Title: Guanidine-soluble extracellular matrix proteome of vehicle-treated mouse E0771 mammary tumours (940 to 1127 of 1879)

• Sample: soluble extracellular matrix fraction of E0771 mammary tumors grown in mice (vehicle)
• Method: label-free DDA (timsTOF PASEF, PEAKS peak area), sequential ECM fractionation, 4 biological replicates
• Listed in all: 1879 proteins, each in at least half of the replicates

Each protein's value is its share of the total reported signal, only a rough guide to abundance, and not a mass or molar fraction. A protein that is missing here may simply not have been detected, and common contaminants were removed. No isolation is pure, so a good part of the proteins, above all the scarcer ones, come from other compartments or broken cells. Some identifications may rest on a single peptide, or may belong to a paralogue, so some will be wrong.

• Snap29 Synaptosomal-associated protein 29  16 ppm, found in 3 of 4, known location: cytoplasm and Golgi
• Mtx2 Metaxin-2  16 ppm, found in 2 of 4, known location: mitochondrion
• Copa Coatomer subunit alpha  15 ppm, found in 3 of 4, known location: cytoplasm and Golgi
• Larp7 La-related protein 7  15 ppm, found in 3 of 4, known location: nucleus and nucleoplasm
• Gsto1 Glutathione S-transferase omega-1  15 ppm, found in 3 of 4, known location: cytoplasm and cytosol
• Abcf1 ATP-binding cassette sub-family F member 1  15 ppm, known location: cytoplasm and nucleus
• Psmd4 26S proteasome non-ATPase regulatory subunit 4  15 ppm
• Snx3 Sorting nexin-3  15 ppm, known location: early endosome and cytoplasmic vesicle
• Zc3hav1 Zinc finger CCCH-type antiviral protein 1  15 ppm, known location: cytoplasm and nucleus
• Qki KH domain-containing RNA-binding protein QKI  15 ppm, known location: cytoplasm and nucleus
• Rbmx2 RNA-binding motif protein, X-linked 2  15 ppm, known location: nucleus
• Ranbp3 Ran-binding protein 3  15 ppm, found in 3 of 4, known location: cytoplasm and nucleus
• Emc8 ER membrane protein complex subunit 8  15 ppm, found in 3 of 4, known location: endoplasmic reticulum
• Gmps GMP synthase [glutamine-hydrolyzing]  15 ppm, found in 3 of 4, known location: cytoplasm and cytosol
• H1-1 Histone H1.1  15 ppm, known location: nucleus and chromosome
• Tcof1 Treacle protein  15 ppm, known location: nucleus and nucleolus
• Acaa2 3-ketoacyl-CoA thiolase, mitochondrial  15 ppm, known location: mitochondrion
• Prrc2c Protein PRRC2C  15 ppm, known location: cytoplasm and stress granule
• Itih3 Inter-alpha-trypsin inhibitor heavy chain H3  15 ppm, found in 3 of 4, known location: secreted
• Dek Protein DEK  15 ppm, known location: nucleus
• Nup88 Nuclear pore complex protein Nup88  15 ppm, found in 3 of 4, known location: nucleus and nuclear pore complex
• Cs Citrate synthase, mitochondrial  15 ppm, found in 3 of 4, known location: mitochondrion
• Synm Synemin  15 ppm, found in 3 of 4, known location: cytoplasm and cytoskeleton
• Mrps35 Small ribosomal subunit protein mS35  15 ppm, found in 3 of 4, known location: mitochondrion
• Rad21 Double-strand-break repair protein rad21 homolog  14 ppm, found in 3 of 4, known location: nucleus and chromosome
• Git1 ARF GTPase-activating protein GIT1  14 ppm, found in 3 of 4, known location: cytoplasm and presynapse
• Ylpm1 YLP motif-containing protein 1  14 ppm, known location: nucleus
• Frg1 Protein FRG1  14 ppm, found in 3 of 4, known location: nucleus and cajal body
• Top2a DNA topoisomerase 2-alpha  14 ppm, known location: cytoplasm and nucleus
• Slc25a12 Electrogenic aspartate/glutamate antiporter SLC25A12, mitochondrial  14 ppm, found in 3 of 4, known location: mitochondrion
• Fasn Fatty acid synthase  14 ppm, found in 3 of 4, known location: cytoplasm and melanosome
• Parp9 Protein mono-ADP-ribosyltransferase PARP9  14 ppm, found in 3 of 4, known location: cytoplasm and cytosol
• Ndufa12 NADH dehydrogenase [ubiquinone] 1 alpha subcomplex subunit 12  14 ppm, known location: mitochondrion
• Nolc1 Nucleolar and coiled-body phosphoprotein 1  14 ppm, known location: nucleus and nucleolus
• Ndufs6 NADH dehydrogenase [ubiquinone] iron-sulfur protein 6, mitochondrial  14 ppm, known location: mitochondrion
• Ltf Lactotransferrin  14 ppm, found in 2 of 4, known location: secreted and cytoplasmic granule
• Psmd1 26S proteasome non-ATPase regulatory subunit 1  14 ppm, found in 3 of 4
• Hadhb Trifunctional enzyme subunit beta, mitochondrial  14 ppm, found in 3 of 4, known location: mitochondrion and endoplasmic reticulum
• Mff Mitochondrial fission factor  14 ppm, known location: mitochondrion and peroxisome
• Prelp Prolargin  14 ppm, found in 3 of 4, known location: secreted and extracellular space
• Mpp1 55 kDa erythrocyte membrane protein  14 ppm, found in 3 of 4, known location: cell membrane and cell projection
• Nap1l4 Nucleosome assembly protein 1-like 4  14 ppm, found in 3 of 4, known location: nucleus and cytoplasm
• Tradd Tumor necrosis factor receptor type 1-associated DEATH domain protein  14 ppm, found in 3 of 4, known location: nucleus and cytoplasm
• Etfb Electron transfer flavoprotein subunit beta  13 ppm, found in 3 of 4, known location: mitochondrion
• Mta3 Metastasis-associated protein MTA3  13 ppm, found in 3 of 4, known location: nucleus and cytoplasm
• Aldh9a1 4-trimethylaminobutyraldehyde dehydrogenase  13 ppm, found in 3 of 4, known location: cytoplasm and cytosol
• Lsm12 Protein LSM12  13 ppm, found in 2 of 4, known location: cytoplasm
• Myo5a Unconventional myosin-Va  13 ppm, found in 3 of 4
• Nfkb2 Nuclear factor NF-kappa-B p100 subunit  13 ppm, known location: nucleus and cytoplasm
• F13a1 Coagulation factor XIII A chain  13 ppm, found in 2 of 4, known location: cytoplasm and secreted
• Dnajc7 DnaJ homolog subfamily C member 7  13 ppm, found in 3 of 4, known location: cytoplasm and nucleus
• H2ac12 Histone H2A type 1-H  13 ppm, found in 3 of 4, known location: nucleus and chromosome
• Tgfb1 Transforming growth factor beta-1 proprotein  13 ppm, found in 3 of 4, known location: secreted and extracellular space
• Ncor2 Nuclear receptor corepressor 2  13 ppm, found in 3 of 4, known location: nucleus
• Ddx39a ATP-dependent RNA helicase DDX39A  13 ppm, known location: nucleus and cytoplasm
• Gpx4 Phospholipid hydroperoxide glutathione peroxidase GPX4  13 ppm, found in 3 of 4, known location: mitochondrion and cytoplasm
• Capzb F-actin-capping protein subunit beta  13 ppm, found in 3 of 4, known location: cytoplasm and cytoskeleton
• Idh3a Isocitrate dehydrogenase [NAD] subunit alpha, mitochondrial  13 ppm, found in 2 of 4, known location: mitochondrion
• Mak16 Protein MAK16 homolog  13 ppm, found in 3 of 4, known location: nucleus and nucleolus
• Chmp3 Charged multivesicular body protein 3  13 ppm, known location: cytoplasm and cytosol
• Tmed5 Transmembrane emp24 domain-containing protein 5  13 ppm, found in 3 of 4, known location: endoplasmic reticulum and Golgi
• Phf10 PHD finger protein 10  13 ppm, found in 3 of 4, known location: nucleus
• Micall2 MICAL-like protein 2  13 ppm, known location: cell membrane and cell junction
• Mrps21 Small ribosomal subunit protein bS21m  13 ppm, known location: mitochondrion
• Trim47 E3 ubiquitin-protein ligase TRIM47  13 ppm, found in 3 of 4, known location: cytoplasm and nucleus
• Gorab RAB6-interacting golgin  13 ppm, known location: cytoplasm and Golgi
• Ddx46 Probable ATP-dependent RNA helicase DDX46  12 ppm, found in 3 of 4, known location: nucleus and cajal body
• Srm Spermidine synthase  12 ppm, found in 3 of 4
• Wdr5 WD repeat-containing protein 5  12 ppm, found in 3 of 4, known location: nucleus
• Cfdp1 Craniofacial development protein 1  12 ppm, found in 3 of 4, known location: chromosome and centromere
• Sap30bp SAP30-binding protein  12 ppm, found in 3 of 4, known location: nucleus
• Cep85 Centrosomal protein of 85 kDa  12 ppm, found in 3 of 4, known location: cytoplasm and cytoskeleton
• Col14a1 Collagen alpha-1(XIV) chain  12 ppm, found in 3 of 4, known location: secreted and extracellular space
• Washc2 WASH complex subunit 2  12 ppm, known location: early endosome membrane and cell membrane
• Pxn Paxillin  12 ppm, known location: cytoplasm and cytoskeleton
• Phf5a PHD finger-like domain-containing protein 5A  12 ppm, known location: nucleus
• Wdr3 WD repeat-containing protein 3  12 ppm, found in 3 of 4, known location: nucleus and nucleolus
• Actl6a Actin-like protein 6A  12 ppm, found in 2 of 4, known location: nucleus
• Skp1 S-phase kinase-associated protein 1  12 ppm, found in 3 of 4
• Cdk5rap2 CDK5 regulatory subunit-associated protein 2  12 ppm, found in 3 of 4, known location: cytoplasm and cytoskeleton
• Larp4 La-related protein 4  12 ppm, known location: cytoplasm and stress granule
• Lama2 Laminin subunit alpha-2  12 ppm, found in 3 of 4, known location: secreted and extracellular space
• Gtf2f1 General transcription factor IIF subunit 1  12 ppm, known location: nucleus
• Plod1 Procollagen-lysine,2-oxoglutarate 5-dioxygenase 1  12 ppm, found in 2 of 4, known location: rough endoplasmic reticulum membrane
• Yap1 Transcriptional coactivator YAP1  12 ppm, known location: cytoplasm and nucleus
• Ptrh2 Peptidyl-tRNA hydrolase 2, mitochondrial  12 ppm, found in 3 of 4, known location: mitochondrion
• Rabl6 Rab-like protein 6  12 ppm, found in 3 of 4, known location: nucleus and cytoplasm
• Pdlim7 PDZ and LIM domain protein 7  12 ppm, found in 3 of 4, known location: cytoplasm and cytoskeleton
• Sntb2 Beta-2-syntrophin  12 ppm, found in 2 of 4, known location: membrane and cytoplasmic vesicle
• Fkbp4 Peptidyl-prolyl cis-trans isomerase FKBP4  12 ppm, found in 3 of 4, known location: cytoplasm and cytosol
• Aars1 Alanine--tRNA ligase, cytoplasmic  12 ppm, found in 3 of 4, known location: cytoplasm and nucleus
• Agk Acylglycerol kinase, mitochondrial  12 ppm, found in 3 of 4, known location: mitochondrion
• Cav1 Caveolin-1  12 ppm, found in 3 of 4, known location: Golgi and cell membrane
• Fkbp5 Peptidyl-prolyl cis-trans isomerase FKBP5  12 ppm, found in 3 of 4, known location: cytoplasm and nucleus
• Eif3m Eukaryotic translation initiation factor 3 subunit M  12 ppm, found in 3 of 4, known location: cytoplasm
• Hsph1 Heat shock protein 105 kDa  12 ppm, found in 3 of 4, known location: cytoplasm and nucleus
• Nosip Nitric oxide synthase-interacting protein  12 ppm, known location: cytoplasm and nucleus
• Dnajb1 DnaJ homolog subfamily B member 1  12 ppm, found in 3 of 4, known location: cytoplasm and nucleus
• Snap23 Synaptosomal-associated protein 23  12 ppm, known location: cell membrane and synapse
• Chd4 Chromodomain-helicase-DNA-binding protein 4  12 ppm, known location: nucleus and cytoplasm
• Gab1 GRB2-associated-binding protein 1  12 ppm
• Stk4 Serine/threonine-protein kinase 4  12 ppm, found in 3 of 4, known location: cytoplasm and nucleus
• Maoa Amine oxidase [flavin-containing] A  12 ppm, found in 3 of 4, known location: mitochondrion
• Pura Transcriptional activator protein Pur-alpha  11 ppm, found in 3 of 4, known location: nucleus
• Dync1li1 Cytoplasmic dynein 1 light intermediate chain 1  11 ppm, found in 3 of 4, known location: cytoplasm and chromosome
• Sf3b6 Splicing factor 3B subunit 6  11 ppm, known location: nucleus
• Faf2 FAS-associated factor 2  11 ppm, found in 3 of 4, known location: cytoplasm and lipid droplet
• Rassf1 Ras association domain-containing protein 1  11 ppm, found in 2 of 4, known location: cytoplasm and cytoskeleton
• Cebpb CCAAT/enhancer-binding protein beta  11 ppm, known location: nucleus and cytoplasm
• Smarca4 SWI/SNF-related matrix-associated actin-dependent regulator of chromatin subfamily A member 4  11 ppm, found in 3 of 4, known location: nucleus
• Rptor Regulatory-associated protein of mTOR  11 ppm, found in 3 of 4, known location: cytoplasm and lysosome
• Hnrnpll Heterogeneous nuclear ribonucleoprotein L-like  11 ppm, found in 3 of 4
• Brd4 Bromodomain-containing protein 4  11 ppm, found in 3 of 4, known location: nucleus and chromosome
• Mrpl2 Large ribosomal subunit protein uL2m  11 ppm, known location: mitochondrion
• Cpne1 Copine-1  11 ppm, found in 3 of 4, known location: nucleus and cytoplasm
• Ddx42 ATP-dependent RNA helicase DDX42  11 ppm, found in 3 of 4, known location: cytoplasm and nucleus
• Junb Transcription factor JunB  11 ppm, known location: nucleus
• Otud4 OTU domain-containing protein 4  11 ppm, found in 2 of 4, known location: cytoplasm and nucleus
• Stau1 Double-stranded RNA-binding protein Staufen homolog 1  11 ppm, known location: cytoplasm and rough endoplasmic reticulum
• Xab2 Pre-mRNA-splicing factor SYF1  11 ppm, found in 3 of 4, known location: nucleus
• Gatad2b Transcriptional repressor p66-beta  11 ppm, found in 3 of 4, known location: nucleus and chromosome
• Ccdc77 Coiled-coil domain-containing protein 77  11 ppm, found in 3 of 4
• Ak1 Adenylate kinase isoenzyme 1  11 ppm, found in 3 of 4, known location: cytoplasm
• Atp5mf ATP synthase F(0) complex subunit f, mitochondrial  11 ppm, found in 3 of 4, known location: mitochondrion
• Mrps9 Small ribosomal subunit protein uS9m  11 ppm, found in 3 of 4, known location: mitochondrion
• Umps Uridine 5'-monophosphate synthase  11 ppm, found in 3 of 4
• Elapor1 Endosome/lysosome-associated apoptosis and autophagy regulator 1  11 ppm, found in 2 of 4, known location: cell membrane and late endosome membrane
• Mrpl43 Large ribosomal subunit protein mL43  11 ppm, found in 3 of 4, known location: mitochondrion
• Bcap31 B-cell receptor-associated protein 31  11 ppm, found in 3 of 4, known location: endoplasmic reticulum
• Fmr1 Fragile X messenger ribonucleoprotein 1  11 ppm, known location: cytoplasm and cytoplasmic ribonucleoprotein granule
• Prpf3 U4/U6 small nuclear ribonucleoprotein Prp3  11 ppm, found in 2 of 4, known location: nucleus
• Tox4 TOX high mobility group box family member 4  11 ppm, found in 3 of 4, known location: nucleus and chromosome
• Akap1 A-kinase anchor protein 1, mitochondrial  11 ppm, known location: mitochondrion and endoplasmic reticulum
• G6pdx Glucose-6-phosphate 1-dehydrogenase X  11 ppm, found in 3 of 4, known location: cytoplasm and cytosol
• Sec16a Protein transport protein Sec16A  11 ppm, known location: endoplasmic reticulum and Golgi
• Tp53 Cellular tumor antigen p53  11 ppm, found in 3 of 4, known location: cytoplasm and nucleus
• Scfd1 Sec1 family domain-containing protein 1  11 ppm, found in 3 of 4, known location: cytoplasm and endoplasmic reticulum
• Hmox2 Heme oxygenase 2  11 ppm, found in 3 of 4, known location: microsome membrane and endoplasmic reticulum
• Mrpl38 Large ribosomal subunit protein mL38  11 ppm, known location: mitochondrion
• Golga5 Golgin subfamily A member 5  11 ppm, found in 2 of 4, known location: Golgi
• Kifc1 Kinesin-like protein KIFC1  11 ppm, found in 3 of 4, known location: nucleus and cytoplasm
• Atp5f1d ATP synthase F(1) complex subunit delta, mitochondrial  11 ppm, known location: mitochondrion
• Prps1 Ribose-phosphate pyrophosphokinase 1  11 ppm, found in 3 of 4
• Fndc3b Fibronectin type III domain-containing protein 3B  11 ppm, found in 3 of 4, known location: membrane
• Smarcc2 SWI/SNF complex subunit SMARCC2  11 ppm, found in 3 of 4, known location: nucleus
• Trap1 Heat shock protein 75 kDa, mitochondrial  11 ppm, found in 3 of 4, known location: mitochondrion
• Prpf4 U4/U6 small nuclear ribonucleoprotein Prp4  11 ppm, found in 2 of 4, known location: nucleus
• Vwa1 von Willebrand factor A domain-containing protein 1  11 ppm, found in 3 of 4, known location: secreted and extracellular space
• Flot1 Flotillin-1  11 ppm, known location: cell membrane and endosome
• Nfyb Nuclear transcription factor Y subunit beta  10 ppm, found in 3 of 4, known location: nucleus
• Ndufb9 NADH dehydrogenase [ubiquinone] 1 beta subcomplex subunit 9  10 ppm, known location: mitochondrion
• Cntrob Centrobin  10 ppm, known location: cytoplasm and cytoskeleton
• Sh3glb1 Endophilin-B1  10 ppm, found in 2 of 4, known location: cytoplasm and Golgi
• Gadd45gip1 Large ribosomal subunit protein mL64  10 ppm, known location: mitochondrion and nucleus
• Purb Transcriptional regulator protein Pur-beta  10 ppm, found in 3 of 4, known location: nucleus
• Cmpk1 UMP-CMP kinase  10 ppm, found in 3 of 4, known location: nucleus and cytoplasm
• Ndufaf2 NADH dehydrogenase [ubiquinone] 1 alpha subcomplex assembly factor 2  10 ppm, found in 3 of 4, known location: mitochondrion
• Uqcrb Cytochrome b-c1 complex subunit 7  10 ppm, found in 3 of 4, known location: mitochondrion
• Ywhaq 14-3-3 protein theta  10 ppm, found in 3 of 4, known location: cytoplasm
• Sema3a Semaphorin-3A  10 ppm, found in 3 of 4, known location: secreted
• Wasf2 Actin-binding protein WASF2  10 ppm, known location: cytoplasm and cytoskeleton
• Dpf2 Zinc finger protein ubi-d4  10 ppm, found in 2 of 4, known location: nucleus and cytoplasm
• Kif23 Kinesin-like protein KIF23  10 ppm, found in 2 of 4, known location: nucleus and cytoplasm
• Lamp2 Lysosome-associated membrane glycoprotein 2  10 ppm, found in 3 of 4, known location: lysosome and endosome membrane
• Mrps23 Small ribosomal subunit protein mS23  10 ppm, found in 3 of 4, known location: mitochondrion
• Ccdc6 Coiled-coil domain-containing protein 6  10 ppm, known location: cytoplasm and cytoskeleton
• Vbp1 Prefoldin subunit 3  10 ppm, found in 3 of 4, known location: cytoplasm and nucleus
• Afap1 Actin filament-associated protein 1  10 ppm, found in 3 of 4, known location: cytoplasm and cytoskeleton
• Prrc1 Protein PRRC1  10 ppm, found in 2 of 4, known location: Golgi and cytoplasm
• Sdha Succinate dehydrogenase [ubiquinone] flavoprotein subunit, mitochondrial  10 ppm, found in 3 of 4, known location: mitochondrion
• Ass1 Argininosuccinate synthase  10 ppm, found in 3 of 4, known location: cytoplasm and cytosol
• Sfxn1 Sideroflexin-1  10 ppm, found in 3 of 4, known location: mitochondrion
• Ogfr Opioid growth factor receptor  9.9 ppm, known location: cytoplasm and nucleus
• Pum2 Pumilio homolog 2  9.9 ppm, found in 3 of 4, known location: cytoplasm and cytoplasmic granule
• Cnn3 Calponin-3  9.9 ppm
• Ltbp3 Latent-transforming growth factor beta-binding protein 3  9.9 ppm, found in 3 of 4, known location: secreted and extracellular space
• Plac9 Placenta-specific protein 9  9.9 ppm, found in 3 of 4, known location: secreted
• Mtcl2 Microtubule cross-linking factor 2  9.9 ppm, found in 3 of 4, known location: secreted and cytoplasm
• Pfdn6 Prefoldin subunit 6  9.9 ppm, found in 3 of 4
• Cdc42ep4 Cdc42 effector protein 4  9.8 ppm, known location: endomembrane system and cytoplasm
• Prdx2 Peroxiredoxin-2  9.8 ppm, found in 3 of 4, known location: cytoplasm
• Dok1 Docking protein 1  9.8 ppm, known location: cytoplasm and nucleus
• Srp68 Signal recognition particle subunit SRP68  9.8 ppm, found in 3 of 4, known location: cytoplasm and nucleus
• Arf3 ADP-ribosylation factor 3  9.7 ppm, found in 3 of 4, known location: Golgi and cytoplasm
• Ptbp3 Polypyrimidine tract-binding protein 3  9.7 ppm, found in 3 of 4
• Rap1b Ras-related protein Rap-1b  9.7 ppm, found in 2 of 4, known location: cell membrane and cytoplasm
• Loxl2 Lysyl oxidase homolog 2  9.7 ppm, found in 3 of 4, known location: secreted and extracellular space
• Acadl Long-chain specific acyl-CoA dehydrogenase, mitochondrial  9.7 ppm, found in 2 of 4, known location: mitochondrion